Title: Membrane proteome of the human lung adenocarcinoma cell line CL68 (rows 1–242 of 5579)

CL68 is a human lung adenocarcinoma line carrying an EGFR exon 19 deletion together with the T790M resistance mutation. Membrane proteins were extracted, digested with Lys-C and measured by IsoPS-DIA, a data-independent acquisition scheme that also quantifies spiked heavy-isotope EGFR peptide standards.

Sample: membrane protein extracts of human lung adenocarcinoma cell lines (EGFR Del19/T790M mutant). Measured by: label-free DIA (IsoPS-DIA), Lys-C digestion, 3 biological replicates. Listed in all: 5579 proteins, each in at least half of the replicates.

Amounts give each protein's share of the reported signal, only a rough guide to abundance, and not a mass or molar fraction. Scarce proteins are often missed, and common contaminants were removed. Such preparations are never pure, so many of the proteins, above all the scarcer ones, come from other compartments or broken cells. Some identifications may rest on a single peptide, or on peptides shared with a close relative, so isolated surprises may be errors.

Rank	Gene	Protein	Amount (%)
1	SLC25A5	ADP/ATP translocase 2	2.2
2	ATP1A1	Sodium/potassium-transporting ATPase subunit alpha-1	1.5
3	CD9	CD9 antigen	1.4
4	SLC3A2	Amino acid transporter heavy chain SLC3A2	1.4
5	EGFR	Epidermal growth factor receptor	1.3
6	RAB7A	Ras-related protein Rab-7a	1.3
7	ITGB1	Integrin beta-1	1.3
8	VDAC1	Non-selective voltage-gated ion channel VDAC1	1.1
9	LRRC59	Leucine-rich repeat-containing protein 59	1.1
10	SLC25A6	ADP/ATP translocase 3	1.1
11	GNAI1	Guanine nucleotide-binding protein G(i) subunit alpha-1	1
12	RPN1	Dolichyl-diphosphooligosaccharide--protein glycosyltransferase subunit 1	0.98
13	LAMP1	Lysosome-associated membrane glycoprotein 1	0.91
14	EPHX1	Epoxide hydrolase 1	0.72
15	CYB5R3	NADH-cytochrome b5 reductase 3	0.69
16	RAB11A	Ras-related protein Rab-11A	0.68
17	F11R	Junctional adhesion molecule A	0.66
18	NT5E	5'-nucleotidase	0.65
19	H1-5	Histone H1.5	0.64
20	NNT	NAD(P) transhydrogenase, mitochondrial	0.64
21	ITGA2	Integrin alpha-2	0.63
22	COX4I1	Cytochrome c oxidase subunit 4 isoform 1, mitochondrial	0.63
23	UBB/UBC/RPS27A/…	Polyubiquitin-B	0.6
24	H1-4	Histone H1.4	0.59
25	RAB5C	Ras-related protein Rab-5C	0.59
26	APMAP	Adipocyte plasma membrane-associated protein	0.58
27	VAPA	Vesicle-associated membrane protein-associated protein A	0.57
28	ATP1B1	Sodium/potassium-transporting ATPase subunit beta-1	0.55
29	CANX	Calnexin	0.54
30	VDAC2	Non-selective voltage-gated ion channel VDAC2	0.5
31	SSR1	Translocon-associated protein subunit alpha	0.5
32	ALCAM	CD166 antigen	0.48
33	POR	NADPH--cytochrome P450 reductase	0.48
34	LMAN2	Vesicular integral-membrane protein VIP36	0.47
35	HM13	Signal peptide peptidase	0.43
36	CKAP4	Cytoskeleton-associated protein 4	0.43
37	RAB6A	Ras-related protein Rab-6A	0.42
38	MYOF	Myoferlin	0.41
39	PRXL2A	Peroxiredoxin-like 2A	0.4
40	RAB43	Ras-related protein Rab-43	0.4
41	CPD	Carboxypeptidase D	0.37
42	ZMPSTE24	CAAX prenyl protease 1 homolog	0.35
43	ATP5PB	ATP synthase peripheral stalk subunit b, mitochondrial	0.34
44	CSE1L	Exportin-2	0.34
45	TMED10	Transmembrane emp24 domain-containing protein 10	0.33
46	SLC2A1	Solute carrier family 2, facilitated glucose transporter member 1	0.33
47	RAB2A	Ras-related protein Rab-2A	0.32
48	SLC25A3	Solute carrier family 25 member 3	0.31
49	CEACAM6	Cell adhesion molecule CEACAM6	0.3
50	RFX7	DNA-binding protein RFX7	0.29
51	HSP90B1	Endoplasmin	0.29
52	ASPH	Aspartyl/asparaginyl beta-hydroxylase	0.29
53	ITGAV	Integrin alpha-V	0.28
54	HSPD1	60 kDa heat shock protein, mitochondrial	0.27
55	SLC12A2	Solute carrier family 12 member 2	0.27
56	TMX1	Thioredoxin-related transmembrane protein 1	0.27
57	MLEC	Malectin	0.26
58	EPHA2	Ephrin type-A receptor 2	0.26
59	DDOST	Dolichyl-diphosphooligosaccharide--protein glycosyltransferase 48 kDa subunit	0.25
60	TFRC	Transferrin receptor protein 1	0.25
61	VDAC3	Non-selective voltage-gated ion channel VDAC3	0.25
62	VAPB	Vesicle-associated membrane protein-associated protein B/C	0.25
63	CPT1A	Carnitine O-palmitoyltransferase 1, liver isoform	0.25
64	CD47	Leukocyte surface antigen CD47	0.25
65	ATP5MG	ATP synthase F(0) complex subunit g, mitochondrial	0.25
66	ITGA3	Integrin alpha-3	0.25
67	RAB1B	Ras-related protein Rab-1B	0.25
68	ACTB/ACTG1	Actin, cytoplasmic 1	0.24
69	ATP5PD	ATP synthase peripheral stalk subunit d, mitochondrial	0.23
70	IMMT	MICOS complex subunit MIC60	0.23
71	BCAP31	B-cell receptor-associated protein 31	0.23
72	ATP1B3	Sodium/potassium-transporting ATPase subunit beta-3	0.23
73	PLXNB2	Plexin-B2	0.23
74	ANXA2	Annexin A2	0.22
75	LETM1	Mitochondrial proton/calcium exchanger protein	0.22
76	EPCAM	Epithelial cell adhesion molecule	0.21
77	COX5B	Cytochrome c oxidase subunit 5B, mitochondrial	0.21
78	RAB27A	Ras-related protein Rab-27A	0.21
79	RAP1B	Ras-related protein Rap-1b	0.21
80	FLOT2	Flotillin-2	0.21
81	ECE1	Endothelin-converting enzyme 1	0.21
82	ATP5F1A	ATP synthase F(1) complex subunit alpha, mitochondrial	0.21
83	SLC7A5	Large neutral amino acids transporter small subunit 1	0.21
84	EEF1A1	Elongation factor 1-alpha 1	0.2
85	ATP2A2	Sarcoplasmic/endoplasmic reticulum calcium ATPase 2	0.2
86	H4C1	Histone H4	0.2
87	SFXN1	Sideroflexin-1	0.2
88	SLC25A4	ADP/ATP translocase 1	0.2
89	PHB1	Prohibitin 1	0.2
90	LAMTOR1	Ragulator complex protein LAMTOR1	0.19
91	SLC25A24	Mitochondrial adenyl nucleotide antiporter SLC25A24	0.19
92	TUBA1B	Tubulin alpha-1B chain	0.19
93	RPL7	Large ribosomal subunit protein uL30	0.19
94	RAB27B	Ras-related protein Rab-27B	0.19
95	CD63	CD63 antigen	0.19
96	GNAQ	Guanine nucleotide-binding protein G(q) subunit alpha	0.18
97	TUFM	Elongation factor Tu, mitochondrial	0.18
98	ATP5F1C	ATP synthase F(1) complex subunit gamma, mitochondrial	0.18
99	KRT18	Keratin, type I cytoskeletal 18	0.18
100	DHRS3	Short-chain dehydrogenase/reductase 3	0.18
101	SLC25A13	Electrogenic aspartate/glutamate antiporter SLC25A13, mitochondrial	0.18
102	CISD2	CDGSH iron-sulfur domain-containing protein 2	0.17
103	SCARB2	Lysosome membrane protein 2	0.17
104	MYH9	Myosin-9	0.17
105	TM9SF3	Transmembrane 9 superfamily member 3	0.17
106	RALB	Ras-related protein Ral-B	0.17
107	KRT8	Keratin, type II cytoskeletal 8	0.17
108	RPN2	Dolichyl-diphosphooligosaccharide--protein glycosyltransferase subunit 2	0.17
109	GALNT7	N-acetylgalactosaminyltransferase 7	0.16
110	ATAD1	Outer mitochondrial transmembrane helix translocase	0.16
111	ATP5F1B	ATP synthase F(1) complex subunit beta, mitochondrial	0.16
112	HSPA5	Endoplasmic reticulum chaperone BiP	0.16
113	HSPA8	Heat shock cognate 71 kDa protein	0.16
114	HSP90AB1	Heat shock protein HSP 90-beta	0.16
115	S100A10	Protein S100-A10	0.16
116	RPS18	Small ribosomal subunit protein uS13	0.16
117	SPINT1	Kunitz-type protease inhibitor 1	0.15
118	CTNND1	Catenin delta-1	0.15
119	TOMM70	Mitochondrial import receptor subunit TOM70	0.15
120	CFL1	Cofilin-1	0.15
121	REEP5	Receptor expression-enhancing protein 5	0.15
122	CDC42	Cell division control protein 42 homolog	0.15
123	H2BC12/H2BC5/H2BC4/…	Histone H2B type 1-K	0.15
124	PDIA3	Protein disulfide-isomerase A3	0.15
125	GNB1	Guanine nucleotide-binding protein G(I)/G(S)/G(T) subunit beta-1	0.15
126	SPPL2A	Signal peptide peptidase-like 2A	0.15
127	P4HB	Protein disulfide-isomerase	0.14
128	RAB10	Ras-related protein Rab-10	0.14
129	GAPDH	Glyceraldehyde-3-phosphate dehydrogenase	0.14
130	TSPAN13/TSPAN31	Tetraspanin-13	0.14
131	TOMM22	Mitochondrial import receptor subunit TOM22 homolog	0.14
132	SLC25A11	Mitochondrial 2-oxoglutarate/malate carrier protein	0.14
133	HSD17B11	Estradiol 17-beta-dehydrogenase 11	0.14
134	TMX3	Protein disulfide-isomerase TMX3	0.14
135	RPL7A	Large ribosomal subunit protein eL8	0.14
136	HACD3	Very-long-chain (3R)-3-hydroxyacyl-CoA dehydratase 3	0.14
137	SLC25A1	Tricarboxylate transport protein, mitochondrial	0.14
138	OCIAD2	OCIA domain-containing protein 2	0.14
139	GALNT2	Polypeptide N-acetylgalactosaminyltransferase 2	0.14
140	CYB5A	Cytochrome b5	0.14
141	LAMP2	Lysosome-associated membrane glycoprotein 2	0.14
142	ACSL3	Fatty acid CoA ligase Acsl3	0.14
143	CD59	CD59 glycoprotein	0.14
144	ATP1A2	Sodium/potassium-transporting ATPase subunit alpha-2	0.14
145	H3C1/H3-3A/H3C15	Histone H3.1	0.14
146	RPL12	Large ribosomal subunit protein uL11	0.13
147	SNAP23	Synaptosomal-associated protein 23	0.13
148	ITGB6	Integrin beta-6	0.13
149	BPNT2	Golgi-resident adenosine 3',5'-bisphosphate 3'-phosphatase	0.13
150	SUN3	SUN domain-containing protein 3	0.13
151	SLC16A3	Monocarboxylate transporter 4	0.13
152	CALR	Calreticulin	0.13
153	SEC61A2	Protein transport protein Sec61 subunit alpha isoform 2	0.13
154	HSPA9	Stress-70 protein, mitochondrial	0.13
155	CS	Citrate synthase, mitochondrial	0.13
156	RPL13A	Large ribosomal subunit protein uL13	0.13
157	RPS9	Small ribosomal subunit protein uS4	0.13
158	RPL13	Large ribosomal subunit protein eL13	0.13
159	COX6C	Cytochrome c oxidase subunit 6C	0.13
160	CCDC47	PAT complex subunit CCDC47	0.13
161	RPL23A	Large ribosomal subunit protein uL23	0.13
162	PHB2	Prohibitin-2	0.13
163	CXADR	Coxsackievirus and adenovirus receptor	0.12
164	LMAN1	Protein ERGIC-53	0.12
165	GANAB	Neutral alpha-glucosidase AB	0.12
166	RPL4	Large ribosomal subunit protein uL4	0.12
167	ATP5MJ	ATP synthase F(0) complex subunit j, mitochondrial	0.12
168	TOMM40	Mitochondrial import receptor subunit TOM40 homolog	0.12
169	GHITM	Growth hormone-inducible transmembrane protein	0.12
170	PPIB	Peptidyl-prolyl cis-trans isomerase B	0.12
171	IL21	Interleukin-21	0.12
172	RPL36	Large ribosomal subunit protein eL36	0.12
173	ATP5ME	ATP synthase F(0) complex subunit e, mitochondrial	0.12
174	ERMP1	Endoplasmic reticulum metallopeptidase 1	0.12
175	SCCPDH	Saccharopine dehydrogenase-like oxidoreductase	0.12
176	SLC34A2	Sodium-dependent phosphate transport protein 2B	0.12
177	SGPL1	Sphingosine-1-phosphate lyase 1	0.12
178	ITGA6	Integrin alpha-6	0.11
179	EMC1	ER membrane protein complex subunit 1	0.11
180	TMEM167A	Protein kish-A	0.11
181	SURF4	Surfeit locus protein 4	0.11
182	NCLN	BOS complex subunit NCLN	0.11
183	SLC35B2	Adenosine 3'-phospho 5'-phosphosulfate transporter 1	0.11
184	SPCS1	Signal peptidase complex subunit 1	0.11
185	SYNJ2BP	Synaptojanin-2-binding protein	0.11
186	CISD1	CDGSH iron-sulfur domain-containing protein 1	0.11
187	HSP90AB4P	Putative heat shock protein HSP 90-beta 4	0.11
188	ADAM10	Disintegrin and metalloproteinase domain-containing protein 10	0.1
189	MYO1B	Unconventional myosin-Ib	0.1
190	LRPPRC	Leucine-rich PPR motif-containing protein, mitochondrial	0.1
191	ATP6V0C	V-type proton ATPase 16 kDa proteolipid subunit c	0.1
192	TUBB	Tubulin beta chain	0.1
193	LNPEP	Leucyl-cystinyl aminopeptidase	0.1
194	LMAN2L	VIP36-like protein	0.1
195	TMBIM6	Bax inhibitor 1	0.1
196	MOGS	Mannosyl-oligosaccharide glucosidase	0.1
197	HSPA2	Heat shock-related 70 kDa protein 2	0.1
198	MGST1	Microsomal glutathione S-transferase 1	0.1
199	RPL23	Large ribosomal subunit protein uL14	0.1
200	KTN1	Kinectin	0.098
201	PON2	Serum paraoxonase/arylesterase 2	0.098
202	TMED2	Transmembrane emp24 domain-containing protein 2	0.097
203	NDUFA4	Cytochrome c oxidase subunit NDUFA4	0.097
204	PIGK	GPI-anchor transamidase	0.097
205	RPS3	Small ribosomal subunit protein uS3	0.096
206	GPD2	Glycerol-3-phosphate dehydrogenase, mitochondrial	0.096
207	FEN1	Flap endonuclease 1	0.096
208	CYB5B	Cytochrome b5 type B	0.096
209	LGALS8	Galectin-8	0.096
210	F3	Tissue factor	0.095
211	RPS16	Small ribosomal subunit protein uS9	0.094
212	LGALS3	Galectin-3	0.094
213	CDCP1	CUB domain-containing protein 1	0.094
214	RAB14	Ras-related protein Rab-14	0.092
215	FLOT1	Flotillin-1	0.091
216	RPL27A	Large ribosomal subunit protein uL15	0.091
217	SPCS3	Signal peptidase complex subunit 3	0.09
218	ITGB4	Integrin beta-4	0.09
219	HSD17B12	Very-long-chain 3-oxoacyl-CoA reductase	0.089
220	RPL11	Large ribosomal subunit protein uL5	0.089
221	FN1	Fibronectin	0.088
222	SLC25A10	Mitochondrial dicarboxylate carrier	0.088
223	EMP3	Epithelial membrane protein 3	0.088
224	RPL18	Large ribosomal subunit protein eL18	0.088
225	DLAT	Dihydrolipoyllysine-residue acetyltransferase component of pyruvate dehydrogenase complex, mitochondrial	0.087
226	SACM1L	Phosphatidylinositol-3-phosphatase SAC1	0.085
227	OAT	Ornithine aminotransferase, mitochondrial	0.085
228	RAB34	Ras-related protein Rab-34	0.085
229	PRKDC	DNA-dependent protein kinase catalytic subunit	0.084
230	EEF1G	Elongation factor 1-gamma	0.084
231	H1-2	Histone H1.2	0.083
232	MTDH	Protein LYRIC	0.083
233	FXYD3	FXYD domain-containing ion transport regulator 3	0.083
234	RAB5IF	GEL complex subunit OPTI	0.083
235	IDH2	Isocitrate dehydrogenase [NADP], mitochondrial	0.082
236	PI4K2A	Phosphatidylinositol 4-kinase type 2-alpha	0.081
237	TECR	Very-long-chain enoyl-CoA reductase	0.081
238	TMEM87A	Transmembrane protein 87A	0.081
239	GNG5	Guanine nucleotide-binding protein G(I)/G(S)/G(O) subunit gamma-5	0.08
240	DHCR24	Delta(24)-sterol reductase	0.08
241	STX3	Syntaxin-3	0.078
242	MTCH1	Mitochondrial carrier homolog 1	0.077

EGFR ranks fifth, among transporters and adhesion proteins such as SLC3A2, the Na+/K+-ATPase, CD9 and integrin β1. Many Rab GTPases (Rab7A, Rab11A, Rab5C, Rab6A, Rab2A, Rab43) are present, reflecting endosomal and Golgi membranes in the extract.